Homo sapiens PKN2 – Serine/threonine-protein kinase N2 (entries 1 to 226 of 679)

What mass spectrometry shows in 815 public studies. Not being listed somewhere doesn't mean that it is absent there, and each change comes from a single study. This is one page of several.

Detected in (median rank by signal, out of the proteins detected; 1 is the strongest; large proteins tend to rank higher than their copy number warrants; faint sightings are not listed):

- RERF-LC-KJ cells	#310 of 3300 (1 study)
- OVCAR-8 cells	#640 of 6000 (3 studies, 520 to 2400)
- Panc 10.05 cells	#640 of 5500 (1 study)
- ovarian clear cell carcinoma cells	#690 of 6100 (1 study)
- cervical squamous cell carcinoma cells	#710 of 6300 (1 study)
- soleus muscle	#680 of 5800 (1 study)
- A1847 cells	#590 of 4400 (1 study)
- KYSE-270 cells	#950 of 8300 (1 study)
- osteosarcoma cells	#880 of 7100 (1 study)
- patient-derived glioblastoma cells	#680 of 4100 (1 study)
- mesangial cells	#920 of 6800 (1 study)
- cultured breast cell line	#930 of 6900 (1 study)
- NCI-H1568 cells	#950 of 7200 (1 study)
- HFFF-TERT fibroblasts (Homo sapiens with human cytomegalovirus)	#860 of 5800 (1 study)
- Flp-In 293 cells	#990 of 7700 (1 study)
- 1321N1 cells	#1200 of 11000 (1 study)
- giant cell tumor of bone cells	#1000 of 7000 (1 study)
- urothelial tumoroids	#760 of 3800 (1 study)
- A549 cells (Homo sapiens with Simian adenovirus Y25 with Severe acute respiratory syndrome coronavirus 2)	#990 of 6400 (1 study)
- luminal progenitor cells	#950 of 5800 (1 study)
- MDA-MB-468 cells	#980 of 6200 (4 studies, 570 to 1300)
- dermal microvascular endothelial cells	#1000 of 6700 (2 studies, 830 to 1200)
- bone marrow mesenchymal stem cells	#1100 of 7100 (1 study)
- bone marrow mesenchymal progenitor cells	#770 of 3500 (1 study)
- fibroblasts (Homo sapiens with Murine respirovirus)	#1100 of 7300 (1 study)
- SaOS-2 cells	#980 of 5400 (2 studies, 770 to 1200)
- LM2 cells	#1200 of 7400 (1 study)
- LM3 cells	#980 of 5300 (1 study)
- SW1710 cells	#680 of 2500 (1 study)
- MDA-MB-231-LM2 cells	#1100 of 5600 (1 study)
- Flp-In T-REx 293 cells	#1300 of 8300 (1 study)
- LPS141 cells	#1200 of 6600 (1 study)
- MRC-5 cells (Homo sapiens with Simian adenovirus Y25 with Severe acute respiratory syndrome coronavirus 2)	#1100 of 5900 (1 study)
- A673 cells	#1100 of 5900 (2 studies, 980 to 1200)
- GP2d cells	#1100 of 6200 (1 study)
- SW1463 cells	#1300 of 8600 (1 study)
- KM12L4a cells	#1100 of 5600 (1 study)
- TIG-3 cells	#1200 of 6700 (1 study)
- A431 cells	#1300 of 7900 (3 studies, 880 to 2500)
- HUVEC-CS cells	#1100 of 5900 (1 study)
- OECM-1 cells	#1200 of 6700 (1 study)
- placenta barrier model	#1300 of 7000 (1 study)
- LS180 cells	#1600 of 11000 (1 study)
- 293T cells (Homo sapiens with Severe acute respiratory syndrome coronavirus 2)	#1400 of 7600 (1 study)
- NCI-H292 cells	#1200 of 6000 (1 study)
- osteoblasts	#1300 of 7100 (1 study)
- HaCaT cells (Homo sapiens with Human alphaherpesvirus 1)	#1200 of 5800 (1 study)
- PNT1A cells	#1200 of 5300 (1 study)
- cultured cancer cells	#1400 of 8300 (1 study)
- MEL202 R625G-DEG cells	#1400 of 7900 (1 study)
- MRC-5 cells	#1100 of 4700 (2 studies, 1000 to 1200)
- 451Lu cells	#1000 of 4000 (1 study)
- SK-MEL-28 cells	#1700 of 11000 (1 study)
- AsPC-1 cells	#1000 of 4000 (3 studies, 990 to 1200)
- Ewing sarcoma cells	#1400 of 7300 (1 study)
- HFFF-TERT fibroblasts	#1400 of 6900 (2 studies, 1200 to 1600)
- A549 cells (Homo sapiens with Influenza B virus)	#1200 of 5300 (1 study)
- T-REx-293 cells	#1400 of 7100 (2 studies, 1100 to 1800)
- HFE145 cells	#830 of 2400 (1 study)
- HFFF-TERT fibroblasts (Homo sapiens with Vaccinia virus)	#1400 of 6900 (2 studies, 1300 to 1500)
- MNT-1 cells	#1300 of 5800 (2 studies, 1100 to 1600)
- HFFF2 cells	#1400 of 6700 (1 study)
- BT-20 cells	#1600 of 8100 (1 study)
- T24 cells	#1600 of 7700 (2 studies, 1200 to 1900)
- A549-hACE2 cells (Homo sapiens with Severe acute respiratory syndrome coronavirus 2)	#1500 of 6700 (1 study)
- RT-112 cells	#910 of 2600 (1 study)
- metastatic pancreatic ductal adenocarcinoma tumor	#1500 of 7000 (1 study)
- NCI-H838 cells	#1000 of 3100 (1 study)
- kidney tubulointerstitium	#1500 of 6800 (1 study)
- A549-hACE2 cells	#1500 of 6700 (1 study)
- Ewing sarcoma xenograft tumors (Homo sapiens with Mus musculus)	#1400 of 5600 (1 study)
- endothelial cells	#1200 of 4300 (1 study)
- PSN1 cells	#1700 of 8900 (1 study)
- PANC-1 cells	#1400 of 5900 (7 studies, 820 to 2200)
- kidney tubular epithelial cells	#1800 of 9200 (1 study)
- pancreatic cancer cells	#1600 of 7000 (2 studies, 1300 to 1800)
- low-grade serous ovarian cancer cells	#1100 of 3400 (1 study)
- CHME3 cells	#1200 of 3800 (1 study)
- SNU-423 cells	#1500 of 6600 (1 study)
- UPMM3 cells	#1100 of 3200 (1 study)
- HT-1080 cells	#1800 of 8500 (2 studies, 1700 to 1800)
- BT-549 cells	#1600 of 7000 (3 studies, 1100 to 2000)
- glioma stem cells	#1600 of 7000 (3 studies, 1300 to 3400)
- urothelial tumor cells	#1200 of 3700 (1 study)
- hTERT RPE-1 cells	#1600 of 7100 (3 studies, 1500 to 2600)
- SU.86.86 cells	#1700 of 7900 (1 study)
- cancer cell lines	#1600 of 6900 (2 studies, 1200 to 2100)
- A431/CCKBR cells	#1200 of 3500 (1 study)
- PC-3 and PC-3M cells	#1000 of 2600 (1 study)
- HaCaT cells	#1700 of 7100 (4 studies, 1200 to 2300)
- 293T cells	#1500 of 5400 (2 studies, 1400 to 1500)
- Huh7 cells (Homo sapiens with Severe acute respiratory syndrome coronavirus 2)	#1700 of 7600 (1 study)
- urothelial cells (Homo sapiens with BK polyomavirus)	#1700 of 7500 (1 study)
- Patu-T cells	#1000 of 2800 (1 study)
- GAMG cells	#1700 of 7000 (2 studies, 1500 to 1800)
- VM-Cub-1 cells	#980 of 2400 (1 study)
- HEK293T cells	#1500 of 5200 (45 studies, middle half 1200 to 1900)
- COR-L24 cells	#1900 of 8500 (1 study)
- glioblastoma cells	#1700 of 6800 (4 studies, 1400 to 2900)
- iPSC-derived retinal pigment epithelium	#1800 of 7600 (1 study)
- NCI-H660 cells	#2000 of 9500 (1 study)
- liver sinusoidal endothelial cells	#1700 of 6800 (1 study)
- Huh7 cells	#1700 of 7400 (9 studies, middle half 1700 to 2400)
- HPAC cells	#1000 of 2400 (3 studies, 700 to 1200)
- SCC13 cells	#1300 of 4400 (1 study)
- pancreatic neuroendocrine neoplasm	#1700 of 7000 (1 study)
- cardiac organoids	#1500 of 5200 (2 studies, 1400 to 1600)
- urothelial cells	#1800 of 7500 (1 study)
- lentoid bodies	#1900 of 8700 (1 study)
- HEK293T cells (Homo sapiens with Human immunodeficiency virus 2)	#620 of 890 (1 study)
- UPMM2 cells	#1100 of 3000 (1 study)
- HEK293 cells	#1600 of 5900 (49 studies, middle half 1200 to 2000)
- JHOC-5 cells	#1700 of 6900 (2 studies, 1400 to 2100)
- VCaP cells	#1700 of 6300 (2 studies, 1600 to 1800)
- granulosa cells	#1600 of 5700 (1 study)
- MD55A3 cells	#1900 of 7700 (1 study)
- 1BR3-hTERT cells	#1800 of 7400 (1 study)
- A549-ACE2 cells	#1600 of 5700 (3 studies, 1500 to 3700)
- HAP1 cells	#1800 of 7100 (10 studies, middle half 1400 to 2300)
- foreskin fibroblasts	#1800 of 7200 (1 study)
- EA.hy926 cells	#1900 of 7900 (2 studies, 1700 to 2100)
- MIA PaCa-2 cells	#1700 of 6100 (9 studies, middle half 880 to 2200)
- H441 cells	#1900 of 7700 (2 studies, 1700 to 2200)
- U251 cells	#1800 of 6600 (2 studies)
- enteroids	#1700 of 6300 (1 study)
- SNU-C5 cells (Homo sapiens with Escherichia coli)	#2100 of 9100 (1 study)
- skin	#1500 of 4700 (5 studies, 940 to 2700)
- Huh7 cells (Homo sapiens with SARS coronavirus)	#1800 of 6500 (1 study)
- HFFF-TERT fibroblasts (Homo sapiens with Human betaherpesvirus 5)	#1900 of 7000 (2 studies, 1600 to 2100)
- A549-ACE2 cells (Homo sapiens with Severe acute respiratory syndrome coronavirus 2)	#1700 of 5700 (3 studies, 1500 to 3900)
- MDA-MB-231 cells	#1600 of 4900 (30 studies, middle half 1300 to 2100)
- DAOY cells	#1700 of 5900 (2 studies, 1300 to 2100)
- fibroblasts	#1900 of 7300 (3 studies, 1100 to 2800)
- EGI-1 cells	#1700 of 5800 (1 study)
- iPSC-derived neuronal cells	#2000 of 7600 (1 study)
- LNCaP AI cells	#1900 of 6700 (1 study)
- iPSC-derived midbrain progenitor cells	#1800 of 6700 (1 study)
- iPSC-derived endothelial cells	#1900 of 6700 (1 study)
- differentiated neurons	#1300 of 3200 (1 study)
- keratinocytes	#1500 of 4200 (5 studies, 860 to 2500)
- gastric cancer cell lines	#2000 of 7500 (1 study)
- jejunal enteroids	#1900 of 6700 (1 study)
- intestinal organoid monolayers (Homo sapiens with microbial community)	#1800 of 6300 (1 study)
- tumor	#1800 of 6200 (1 study)
- SNU-C5 cells	#2100 of 8000 (1 study)
- Huh7 cells (Homo sapiens with MERS coronavirus)	#2000 of 6900 (1 study)
- cholangiocytes	#2000 of 7500 (1 study)
- tumor pericytes	#1800 of 5600 (1 study)
- D283 Med cells	#2300 of 9600 (1 study)
- umbilical vein endothelial cells	#1800 of 5900 (3 studies, 1800 to 4000)
- H1299 cells	#2000 of 7300 (3 studies, 1500 to 2700)
- HCCLM3 cells	#1800 of 5800 (1 study)
- LX-2 cells	#2100 of 7300 (2 studies, 1600 to 2500)
- T47D cells	#1800 of 5600 (5 studies, 1200 to 2000)
- SUM159PT cells	#1800 of 5600 (5 studies, 1600 to 3100)
- MCF10A cells	#1900 of 6300 (7 studies, 1500 to 3100)
- dental pulp stem cells	#1600 of 4400 (1 study)
- IGROV1 cells	#1800 of 5200 (1 study)
- A2780 cells	#2100 of 7300 (3 studies, 1800 to 2800)
- head and neck squamous cell carcinoma tumor	#2400 of 9200 (1 study)
- SKOV3-IP1 cells	#2000 of 6300 (1 study)
- HPAF-II cells	#1300 of 2700 (3 studies, 1000 to 1600)
- HD-MB03 cells	#1600 of 4300 (2 studies, 1100 to 2200)
- Expi293F cells	#1400 of 3400 (1 study)
- UM-UC-3 cells	#1600 of 4100 (2 studies, 1500 to 1700)
- cancer-associated fibroblasts	#2000 of 6700 (2 studies, 2000 to 2100)
- renal proximal tubular epithelial cells	#2100 of 7500 (1 study)
- SNU-387 cells	#2000 of 6300 (2 studies, 1600 to 2400)
- HLE-B3 cells	#1700 of 4600 (1 study)
- RKO cells	#1900 of 5600 (8 studies, middle half 1800 to 2100)
- intestine	#1300 of 2600 (1 study)
- dermal lymphatic endothelial cells	#1700 of 4600 (1 study)
- Calu-3 cells (Homo sapiens with Severe acute respiratory syndrome coronavirus 2)	#2200 of 7400 (4 studies, 930 to 3300)
- DKFZ-BT66 cells	#1900 of 5700 (1 study)
- HUVEC	#2000 of 6500 (5 studies, 1800 to 3100)
- organotypic epidermis	#2100 of 6700 (1 study)
- GSC456 glioblastoma stem cells	#2100 of 7000 (1 study)
- KM12SM cells	#2100 of 6700 (1 study)
- ARPE-19 cells	#2100 of 6600 (2 studies, 1500 to 2600)
- left ventricle	#2100 of 6700 (2 studies, 1500 to 2600)
- HCT116 cells	#1900 of 5800 (27 studies, middle half 1600 to 2400)
- SW1990 cells	#2100 of 7000 (1 study)
- KURAMOCHI cells	#1800 of 5100 (1 study)
- PC-3 cells	#2000 of 6400 (9 studies, middle half 1700 to 2300)
- KM12C cells	#2100 of 6800 (1 study)
- PEO1 cells	#2000 of 6300 (1 study)
- iPSC-derived astrocytes	#2200 of 6900 (3 studies, 2000 to 2400)
- lung microvascular endothelial cells	#1800 of 4600 (1 study)
- mammary xenograft tumor (Homo sapiens with Mus musculus)	#2400 of 8100 (1 study)
- OE33 cells	#1800 of 4600 (2 studies, 1200 to 2300)
- renal proximal tubular epithelial cells (Homo sapiens with BK polyomavirus)	#2300 of 7500 (1 study)
- Capan-2 cells	#1600 of 3600 (2 studies, 1500 to 1600)
- BT40 cells	#1800 of 4600 (1 study)
- intestinal epithelial cell monolayers	#2000 of 5500 (1 study)
- HT-29 cells	#2200 of 7100 (6 studies, 1700 to 2600)
- U2OS cells	#2100 of 5900 (16 studies, middle half 1500 to 2400)
- trophectoderm-like cells	#2500 of 8600 (1 study)
- pericytes	#2200 of 6500 (1 study)
- prostate tumor orthograft (Homo sapiens with Mus musculus)	#1500 of 3000 (1 study)
- sperm	#2200 of 6800 (2 studies, 2000 to 2500)
- neural stem cells	#2500 of 8400 (2 studies, 2200 to 2800)
- HEK293 Flp-In cells	#2500 of 8400 (1 study)
- H4 neuroglioma cells	#1600 of 3500 (1 study)
- SK-BR-3 cells	#2000 of 5700 (2 studies, 1600 to 2500)
- KM12 cells	#2000 of 5500 (2 studies, 1100 to 2900)
- iPSC-derived cardiac cells	#2300 of 6800 (1 study)
- SUIT-2.028 cells	#1200 of 1700 (1 study)
- ovarian tumor	#2400 of 7300 (3 studies, 2300 to 3200)
- BJ-5ta cells	#2200 of 6400 (1 study)
- SK-MEL-147 cells	#2500 of 8000 (1 study)
- meibomian gland carcinoma cells	#1700 of 3800 (1 study)
- MCF-7 cells	#2300 of 6600 (17 studies, middle half 1800 to 3400)
- trophoblast stem cells	#2000 of 5200 (2 studies, 1100 to 3000)
- skin organoid epidermis	#2300 of 7100 (1 study)
- fibroblasts (Homo sapiens with human cytomegalovirus)	#2300 of 6600 (1 study)
- Huh1 cells	#2100 of 5900 (2 studies, 1500 to 2800)
- MKN45 cells	#1400 of 2400 (1 study)
- SiHa cells (Homo sapiens with Human papillomavirus type 16)	#1800 of 3900 (1 study)
- BT-474 cells	#2200 of 5800 (4 studies, 1900 to 2800)
- colorectal cancer organoids	#2300 of 6300 (2 studies, 2100 to 2400)
- neuroepithelial stem cells	#1600 of 3200 (1 study)
- AC16 cells	#2300 of 6500 (2 studies, 1700 to 2900)
- brain organoids (Homo sapiens with Oropouche virus)	#2100 of 5200 (1 study)
- SEM cells	#2600 of 8100 (1 study)
- RPTEC/TERT1 cells	#1600 of 3300 (2 studies, 1600 to 1700)
- pancreatic islets	#2200 of 5800 (2 studies, 2100 to 2300)